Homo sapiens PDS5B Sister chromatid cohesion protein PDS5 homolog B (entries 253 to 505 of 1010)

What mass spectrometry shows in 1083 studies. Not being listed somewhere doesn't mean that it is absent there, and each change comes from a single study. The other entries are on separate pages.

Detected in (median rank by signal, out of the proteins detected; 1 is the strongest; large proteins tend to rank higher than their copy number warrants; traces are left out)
AMO-1 cells: rank 1200 of 3900 (2 studies, 1100 to 1300)
MDA-MB-435 cells: rank 860 of 2000 (1 study)
SiHa cells (Homo sapiens with Human papillomavirus type 16): rank 1200 of 3900 (1 study)
AsPC-1 cells: rank 1400 of 5300 (2 studies, 1200 to 1600)
Burkitt lymphoma tumor: rank 1300 of 4900 (1 study)
mesenchymal stem cells: rank 1500 of 6300 (3 studies, 470 to 2000)
prostate cancer organoids: rank 1600 of 7100 (1 study)
Ishikawa cells: rank 1400 of 5400 (2 studies, 980 to 1900)
NBL-S cells: rank 1200 of 3900 (1 study)
retina: rank 1300 of 4100 (2 studies, 1200 to 1300)
OVCAR-8 cells: rank 1500 of 6000 (3 studies, 880 to 1800)
LNCaP cells: rank 1500 of 6000 (7 studies, 500 to 2700)
retinal pigment epithelium: rank 1700 of 7100 (1 study)
Caco-2 cells (Homo sapiens with Severe acute respiratory syndrome coronavirus 2): rank 1400 of 5100 (4 studies, 880 to 1600)
U2OS cells: rank 1400 of 5000 (19 studies, middle half 1100 to 2300)
skin mast cells: rank 1100 of 2900 (1 study)
HPB-ALL cells: rank 1100 of 3200 (1 study)
bladder cancer cell lines: rank 1400 of 4900 (1 study)
breast cell lines: rank 970 of 2300 (1 study)
KM12 cells: rank 1500 of 5500 (2 studies, 1100 to 1900)
HFF-1 cells (Homo sapiens with Human betaherpesvirus 5): rank 1400 of 5100 (1 study)
LP-1 cells: rank 1800 of 8100 (1 study)
induced neurons: rank 1700 of 6700 (4 studies, 120 to 2200)
SCC13 cells: rank 1300 of 4400 (1 study)
articular chondrocytes: rank 1700 of 7200 (1 study)
MM.1S cells: rank 1500 of 5600 (8 studies, middle half 840 to 2900)
B cells: rank 1100 of 2900 (3 studies, 47 to 1400)
Calu-3 cells (Homo sapiens with Severe acute respiratory syndrome coronavirus 2): rank 1800 of 7400 (4 studies, 670 to 3500)
BLM cells: rank 1800 of 7700 (1 study)
U-87 MG cells: rank 1800 of 7400 (3 studies, 1600 to 3200)
ovarian tumor: rank 1800 of 7300 (3 studies, 1700 to 3400)
ALL-SIL cells: rank 1200 of 3300 (1 study)
B-ALL cells: rank 890 of 1800 (1 study)
intestinal epithelial cell monolayers: rank 1600 of 5500 (1 study)
pancreatic tumor: rank 1900 of 8200 (2 studies, 1400 to 2400)
brain organoids (Homo sapiens with Oropouche virus): rank 1500 of 5200 (1 study)
T-REx-293 cells: rank 1800 of 7100 (2 studies, 1500 to 2000)
stem cell-derived cardiomyocyte aggregates: rank 1300 of 4000 (1 study)
HBLAK cells: rank 1000 of 2400 (1 study)
leukemic stem/progenitor cells: rank 1900 of 7800 (1 study)
Caco-2 cells: rank 1500 of 5200 (5 studies, 910 to 1900)
iPSC-derived myoblasts: rank 1600 of 5700 (1 study)
chronic lymphocytic leukemia cells: rank 1300 of 3800 (3 studies, 880 to 1400)
OECM-1 cells: rank 1700 of 6700 (1 study)
RCC4 cells: rank 1700 of 6300 (1 study)
pericytes: rank 1700 of 6500 (1 study)
THP-1 cells: rank 1500 of 4800 (17 studies, middle half 790 to 1900)
HUVEC-CS cells: rank 1600 of 5900 (1 study)
Huh7 cells (Homo sapiens with Severe acute respiratory syndrome coronavirus 2): rank 1600 of 5900 (2 studies, 670 to 2600)
ABC-1 cells: rank 1200 of 3300 (1 study)
MCF-7 cells: rank 1500 of 4600 (31 studies, middle half 1100 to 1900)
SUIT-2.028 cells: rank 900 of 1700 (1 study)
teratoma: rank 1300 of 3400 (1 study)
CD8+ CAR-T cells: rank 1700 of 6400 (1 study)
U251 cells: rank 1800 of 6600 (2 studies, 1100 to 2400)
CD4+ CAR-T cells: rank 1600 of 5100 (1 study)
iPSC-derived cortical neurons: rank 1600 of 5500 (2 studies, 1200 to 2000)
WM-266-4 cells: rank 1100 of 2500 (1 study)
451Lu cells: rank 1400 of 4000 (1 study)
astrocytes (Homo sapiens with Human immunodeficiency virus 1 with Severe acute respiratory syndrome coronavirus 2): rank 1600 of 5600 (1 study)
Panc 10.05 cells: rank 1600 of 5500 (1 study)
HPAF-II cells: rank 1500 of 4900 (1 study)
A375 cells: rank 1700 of 5900 (14 studies, middle half 1500 to 2000)
OPM-2 cells: rank 2000 of 8100 (1 study)
tonsil: rank 1300 of 3600 (2 studies, 1300 to 1400)
Huh7 cells: rank 1900 of 7300 (10 studies, middle half 780 to 2500)
A1847 cells: rank 1500 of 4400 (1 study)
LX-2 cells: rank 1900 of 7300 (2 studies, 1800 to 2100)
spleen: rank 1300 of 3200 (1 study)
SK-N-SH cells (Homo sapiens with Severe acute respiratory syndrome coronavirus 2): rank 1500 of 4600 (1 study)
HEK293 cells: rank 1800 of 6100 (41 studies, middle half 1300 to 2300)
VL-17A cells: rank 1800 of 6100 (1 study)
CD8+ T cell clones: rank 1200 of 2800 (1 study)
Patu-T cells: rank 1200 of 2800 (1 study)
AML blasts: rank 1700 of 5800 (2 studies, 730 to 2700)
LM3 cells: rank 1700 of 5300 (1 study)
HCCLM3 cells: rank 1800 of 5800 (1 study)
RPTEC/TERT1 cells: rank 1500 of 4000 (1 study)
SK-N-BE(2) cells: rank 1900 of 6600 (2 studies, 1100 to 2600)
A549 cells (Homo sapiens with Severe acute respiratory syndrome coronavirus 2): rank 1800 of 6000 (2 studies, 1600 to 2000)
glioblastoma stem cells: rank 1300 of 2900 (2 studies, 840 to 1700)
CD8+ T cells: rank 1100 of 2400 (2 studies, 860 to 1400)
monocytes: rank 1300 of 2900 (4 studies, 920 to 1400)
MIA PaCa-2 cells: rank 1800 of 6100 (8 studies, middle half 1300 to 2500)
decidua: rank 1000 of 1900 (1 study)
kidney organoids: rank 1500 of 3800 (2 studies, 1300 to 1600)
HepAD38 cells: rank 1600 of 4400 (1 study)
IMR-32 cells: rank 1300 of 3200 (1 study)
umbilical cord blood: rank 1100 of 2200 (1 study)
dermal microvascular endothelial cells: rank 1900 of 6700 (2 studies, 720 to 3200)
colorectal tumor: rank 1700 of 5100 (4 studies, 1700 to 3200)
melanoma: rank 2000 of 7400 (2 studies, 880 to 3200)
MDA-MB-231 cells: rank 1600 of 4700 (31 studies, middle half 1200 to 2200)
NT2-D1 cells: rank 1700 of 4800 (1 study)
astrocytes (Homo sapiens with Severe acute respiratory syndrome coronavirus 2): rank 1800 of 5600 (1 study)
THP-1 macrophages: rank 1700 of 4800 (8 studies, middle half 1300 to 2100)
SF188 cells: rank 1300 of 2800 (1 study)
SW1463 cells: rank 2200 of 8600 (1 study)
astrocytes: rank 1800 of 5600 (1 study)
OVCAR-3 cells: rank 2200 of 8700 (2 studies, 1500 to 3000)
liver sinusoidal endothelial cells: rank 2000 of 6800 (1 study)
liver metastasis: rank 2000 of 7000 (1 study)
HEK293T cells: rank 1800 of 5600 (37 studies, middle half 1300 to 2400)
bone marrow stromal stem cells: rank 1500 of 3700 (1 study)
OV81.2 cells: rank 2100 of 7200 (1 study)
colon organoids: rank 1800 of 5400 (2 studies, 780 to 2800)
synovial fibroblasts: rank 1900 of 6000 (1 study)
H4 cells: rank 1800 of 5100 (1 study)
LS1034 cells: rank 2200 of 7900 (1 study)
SW480 cells: rank 2000 of 6700 (8 studies, middle half 1300 to 2300)
K562 cells: rank 2000 of 6500 (18 studies, middle half 1300 to 2500)
pancreatic tumor epithelium: rank 1400 of 3200 (1 study)
OKF6/TERT1 cells: rank 1600 of 4100 (1 study)
ChiPS4 cells: rank 1600 of 3900 (1 study)
placenta barrier model: rank 2100 of 7000 (1 study)
H4 neuroglioma cells: rank 1500 of 3500 (1 study)
bone marrow mesenchymal stem cells: rank 1900 of 5500 (2 studies, 1300 to 2400)
HEK293 Flp-In cells: rank 2300 of 8400 (1 study)
NLF cells: rank 1500 of 3600 (1 study)
heart left ventricle: rank 1800 of 5300 (2 studies, 1300 to 2300)
PSN1 cells: rank 2400 of 8900 (1 study)
MCF10A cells: rank 2100 of 6800 (6 studies, 440 to 3200)
Huh1 cells: rank 1900 of 5900 (2 studies, 650 to 3300)
MCF7-TR cells: rank 1400 of 3100 (1 study)
A549-ACE2 cells (Homo sapiens with Severe acute respiratory syndrome-related coronavirus): rank 1900 of 5700 (1 study)
KGN cells: rank 1600 of 4100 (3 studies, 1300 to 3100)
cytotrophoblast progenitor cells: rank 1400 of 2900 (1 study)
MD55A3 cells: rank 2300 of 7700 (1 study)
Calu-3 cells: rank 2200 of 7400 (2 studies, 930 to 3500)
DKFZ-BT40 cells: rank 1900 of 5600 (1 study)
cancer-associated fibroblasts: rank 2100 of 6700 (2 studies, 1800 to 2400)
pericytes (Homo sapiens with Human immunodeficiency virus 1 with Severe acute respiratory syndrome coronavirus 2): rank 2100 of 6500 (1 study)
SW620 cells: rank 2100 of 6500 (5 studies, 940 to 2200)
pericytes (Homo sapiens with Severe acute respiratory syndrome coronavirus 2): rank 2100 of 6500 (1 study)
SK-OV-3 cells: rank 1700 of 4400 (4 studies, 1300 to 3000)
DLD-1 cells: rank 2000 of 5600 (6 studies, 640 to 3500)
SK-BR-3 cells: rank 2000 of 5600 (3 studies, 250 to 3000)
HEK293T cells (Homo sapiens with Severe acute respiratory syndrome coronavirus 2): rank 1900 of 5200 (1 study)
pancreatic cancer cells: rank 2100 of 6300 (3 studies, 1300 to 2600)
MV4-11 cells: rank 2100 of 6300 (6 studies, 650 to 2200)
KM12SM cells: rank 2200 of 6700 (1 study)
bile duct: rank 1800 of 4600 (1 study)
iPSC-derived neurons: rank 2200 of 6800 (6 studies, 820 to 4200)
A549 cells: rank 2200 of 6700 (22 studies, middle half 1500 to 2800)
CHLA-266 cells: rank 1400 of 2700 (1 study)
PC-3 and PC-3M cells: rank 1400 of 2600 (1 study)
differentiated neural progenitor cells: rank 2000 of 5900 (1 study)
lung: rank 1900 of 5300 (6 studies, 1100 to 3100)
RPMI-8226 cells: rank 2100 of 6200 (2 studies, 1600 to 2600)
brainstem organoids: rank 1500 of 3000 (1 study)
A431 cells: rank 2400 of 7900 (3 studies, 2000 to 3100)
MRC-5 cells: rank 1800 of 4700 (2 studies, 1300 to 2400)
OE33 cells: rank 1800 of 4600 (2 studies, 1700 to 1900)
patient-derived tumoroids: rank 2200 of 6600 (1 study)
lung tumor: rank 2100 of 5700 (4 studies, 1200 to 2900)
Kasumi-1 cells: rank 1800 of 4500 (3 studies, 980 to 2700)
BJ-5ta cells: rank 2200 of 6400 (1 study)
ACH-3P cells: rank 1400 of 2600 (1 study)
A375R cells: rank 2100 of 5600 (1 study)
bone marrow leukemic blasts: rank 1300 of 2200 (1 study)
olfactory mucosa: rank 1600 of 3300 (1 study)
PC-3 cells: rank 2200 of 6000 (8 studies, middle half 1400 to 2400)
H460 cells: rank 1900 of 4800 (2 studies, 1300 to 2500)
epidermis: rank 1400 of 2600 (1 study)
pluripotent stem cells: rank 2100 of 5600 (1 study)
urothelial tumor cells: rank 1700 of 3700 (1 study)
stem cell-derived islets: rank 1900 of 4700 (1 study)
RERF-LC-KJ cells: rank 1600 of 3300 (1 study)
N/TERT keratinocytes: rank 2000 of 4700 (1 study)
Panc-1 cells: rank 2300 of 6600 (5 studies, 1200 to 3000)
T47D cells: rank 1900 of 4300 (8 studies, middle half 1100 to 2400)
T cells: rank 1800 of 4000 (7 studies, 910 to 2200)
colon mucosa: rank 1900 of 4200 (3 studies, 1700 to 2500)
white matter: rank 2400 of 6900 (1 study)
MEG-01 cells: rank 2400 of 7300 (2 studies, 2100 to 2800)
HepG2 cells: rank 2300 of 6400 (18 studies, middle half 1200 to 2700)
BeWo b30 cells: rank 1700 of 3300 (1 study)
CuFi-5 cells: rank 1700 of 3700 (1 study)
pancreatic duct-like organoids: rank 2100 of 5200 (2 studies, 1700 to 2400)
tumor pericytes: rank 2200 of 5600 (1 study)
RPE1 cells: rank 2000 of 4600 (3 studies, 1000 to 2400)
BT-474 cells: rank 2200 of 5800 (4 studies, 260 to 2300)
bone marrow mesenchymal stromal cells: rank 2200 of 5800 (1 study)
hTERT RPE-1 cells: rank 2400 of 7100 (3 studies, 1100 to 3900)
RT-112 cells: rank 1500 of 2600 (1 study)
A2780 cells: rank 2500 of 7300 (3 studies, 1700 to 2600)
Flp-In 293 cells: rank 2600 of 7700 (1 study)
nasal epithelium ALI culture (Homo sapiens with Severe acute respiratory syndrome coronavirus 2): rank 1900 of 4300 (1 study)
myoblasts: rank 1300 of 2000 (1 study)
NCI-H1975 cells: rank 2600 of 7900 (1 study)
LUHMES cells: rank 2000 of 4700 (2 studies)
prefrontal cortex: rank 2700 of 8500 (1 study)
endothelial cells: rank 1900 of 4300 (1 study)
HSB-2 cells: rank 1700 of 3300 (1 study)
skeletal muscle fibers: rank 1700 of 3200 (1 study)
RD cells: rank 2600 of 7700 (2 studies, 1700 to 3600)
HPNE cells: rank 2100 of 4900 (1 study)
valve interstitial cells: rank 2600 of 7600 (1 study)
nasal epithelium ALI culture: rank 2000 of 4300 (1 study)
organotypic epidermis: rank 2500 of 6700 (1 study)
iPSC-derived macrophages: rank 2200 of 5300 (3 studies, 2000 to 3400)
BT40 cells: rank 2000 of 4600 (1 study)
WPMY-1 cells: rank 1700 of 3100 (1 study)
neuroblastoma cells: rank 1900 of 3800 (1 study)
podocytes: rank 1600 of 2700 (2 studies, 1300 to 1800)
DAOY cells: rank 2300 of 5900 (2 studies, 1800 to 2900)
trophoblast stem cells: rank 2200 of 5200 (2 studies, 1400 to 3000)
low-grade serous ovarian carcinoma cell lines: rank 2200 of 5500 (1 study)
H1975 cells: rank 1700 of 3000 (1 study)
pancreas: rank 2400 of 6200 (3 studies, 2400 to 3000)
coronary artery smooth muscle cells: rank 1900 of 4000 (1 study)
LGG275 astrocytoma cells: rank 2200 of 5300 (1 study)
exocrine pancreas parenchyma: rank 2400 of 5900 (1 study)
frontal lobe: rank 1700 of 3000 (1 study)
trophectoderm-like cells: rank 2900 of 8600 (1 study)
HMC3 cells: rank 2800 of 8100 (2 studies, 2000 to 3500)
adrenal gland: rank 2600 of 6900 (2 studies)
pancreatic stroma: rank 2300 of 5300 (1 study)
granulosa cells: rank 2200 of 5200 (2 studies, 1600 to 2800)
prostate tumor orthograft (Homo sapiens with Mus musculus): rank 1600 of 2700 (1 study)
pancreatic islets: rank 2100 of 4700 (3 studies, 1500 to 3100)
HCT116 cells: rank 2400 of 5700 (27 studies, middle half 1800 to 2700)
placental villi (Homo sapiens with Zika virus): rank 1800 of 3200 (1 study)
keratinocytes: rank 1900 of 3800 (2 studies, 1800 to 2100)
endometrium: rank 2000 of 4000 (1 study)
MNT-1 cells: rank 2400 of 5800 (2 studies, 2200 to 2600)
Huh7 xenograft tumor (Homo sapiens with Mus musculus): rank 2100 of 4400 (1 study)
placental villi: rank 1800 of 3200 (1 study)
paraganglioma: rank 1800 of 3500 (1 study)
MRC-5 cells (Homo sapiens with Simian adenovirus Y25 with Severe acute respiratory syndrome coronavirus 2): rank 2400 of 5900 (1 study)
cerebellum: rank 1900 of 3700 (4 studies, 1000 to 2200)
HD-MB03 cells: rank 2100 of 4300 (2 studies, 1800 to 2300)
iPSC-derived astrocytes: rank 2600 of 6800 (4 studies, 990 to 3200)
UM-UC-3 cells: rank 2300 of 5200 (1 study)
SNU-387 cells: rank 2500 of 6300 (2 studies, 1400 to 3600)
QBI-293 cells: rank 2600 of 7000 (1 study)
muscle-tendon tissue: rank 1700 of 3000 (1 study)
PEO1 cells: rank 2500 of 6300 (1 study)
EA.hy926 cells: rank 2800 of 7900 (2 studies, 1900 to 3800)
monocyte-derived dendritic cells: rank 1500 of 2100 (1 study)
pelvis: rank 2400 of 5400 (1 study)
AC16 cells: rank 2600 of 6500 (2 studies, 2300 to 2900)
SK-HEP-1 cells: rank 1900 of 3600 (1 study)
BE(2)-C cells: rank 2400 of 5400 (2 studies, 2200 to 2600)
adipose-derived stem cells: rank 1800 of 3100 (1 study)
ovarian carcinoma: rank 2200 of 4400 (1 study)
SCaBER cells: rank 2400 of 5400 (1 study)
hepatocytes: rank 2400 of 5200 (2 studies, 2000 to 2800)
NCH82 cells: rank 1700 of 2600 (1 study)
carotid atherosclerotic plaque: rank 2200 of 4400 (1 study)
HCT-15 cells: rank 2500 of 5400 (1 study)
iPSC-derived cardiomyocyte differentiation culture: rank 2200 of 4400 (1 study)
MelJuSo cells: rank 2400 of 5000 (2 studies, 1800 to 3000)